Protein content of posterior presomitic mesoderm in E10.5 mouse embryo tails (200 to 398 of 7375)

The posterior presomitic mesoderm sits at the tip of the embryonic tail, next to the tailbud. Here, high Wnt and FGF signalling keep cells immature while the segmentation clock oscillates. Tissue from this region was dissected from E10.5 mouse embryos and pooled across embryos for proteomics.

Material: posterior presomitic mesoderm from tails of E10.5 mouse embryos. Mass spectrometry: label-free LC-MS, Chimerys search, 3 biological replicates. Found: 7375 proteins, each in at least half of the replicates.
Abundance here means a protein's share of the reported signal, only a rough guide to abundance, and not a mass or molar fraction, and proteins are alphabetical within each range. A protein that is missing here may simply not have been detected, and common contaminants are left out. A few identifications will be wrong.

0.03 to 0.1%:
• Aars1
• Aco2
• Actn1
• Akr1b1
• Anp32a
• Arf1
• Arhgdia
• Atic
• Atp1a1
• Atp2a2
• Bzw1
• Cad
• Canx
• Cap1
• Caprin1
• Cbx3
• Cdc37
• Cdk1
• Chd4
• Copa
• Cs
• Csde1
• Cse1l
• Ctnnb1
• Dars
• Ddx17
• Ddx21
• Dhx15
• Dnmt1
• Eef1b
• Eef1d
• Eif2s1
• Eif2s3x
• Eif3b
• Eif3c
• Eif3i
• Eif3l
• Elavl1
• Epb41l2
• Ezr
• Fbl
• Fkbp3
• Fubp1
• G3bp1
• G3bp2
• Ganab
• Gart
• Gcn1
• Gemin5
• Glg1
• Gm20425
• Gmps
• Gtf2i
• H1-1
• H1-4
• Hdlbp
• Hmgcs1
• Hnrnpa0
• Hnrnpd
• Huwe1
• Hyou1
• Idh1
• Idh2
• Igf2bp3
• Kars
• Khsrp
• Krt8
• Lrpprc
• Marcksl1
• Mcm2
• Mcm3
• Mcm4
• Mcm5
• Mcm7
• Mdh1
• Mif
• Mki67
• Mthfd1
• Myl12b
• Myl6
• Naa15
• Naca
• Nap1l1
• Nap1l4
• Nes
• Nudc
• Numa1
• Nup93
• Oat
• Pabpc4
• Paics
• Parp1
• Pdia6
• Pebp1
• Pfkl
• Pgd
• Phb1
• Phb2
• Phgdh
• Ppib
• Ppp1ca
• Ppp3cb
• Prdx6
• Prep
• Prpf19
• Psip1
• Psma1
• Psma6
• Psma7
• Psmc2
• Psmc3
• Psmc5
• Psmc6
• Psmd1
• Psmd11
• Psmd2
• Psmd3
• Ptbp1
• Ptges3
• Q3UK30 RNA-binding protein FUS
• Ranbp1
• Rbbp7
• Rbm14
• Rbmxl1
• Rcc2
• Rpl11
• Rpl19
• Rpl22
• Rpl23
• Rpl24
• Rpl26
• Rpl28
• Rpl30
• Rpl34
• Rpl35
• Rpl35a
• Rpl37a
• Rpl9
• Rplp2
• Rps10
• Rps17
• Rps21
• Rps23
• Rps24
• Rps25
• Rps27
• Rps5
• Rrm1
• Ruvbl2
• Sdha
• Septin11
• Sf3a1
• Sf3b1
• Sf3b2
• Sf3b3
• Shmt2
• Slc2a3
• Smarca5
• Smarcc1
• Smc2
• Smc4
• Snd1
• Snrnp200
• Snrnp70
• Sod1
• Sptbn1
• Srrm2
• Srsf1
• Srsf2
• Srsf3
• Srsf6
• Srsf7
• Ssb
• Ssrp1
• St13
• Stau2
• Stmn1
• Strap
• Supt16
• Syncrip
• Taldo1
• Tardbp
• Tln1
• Tln2
• Top1
• Top2a
• Tpm4
• Tpp2
• Tpr
• Tpt1
• Tuba4a
• Tufm
• Txn
• Uaca
• Vars
• Vcl
• Xpo1
• Ywhag
• Ywhah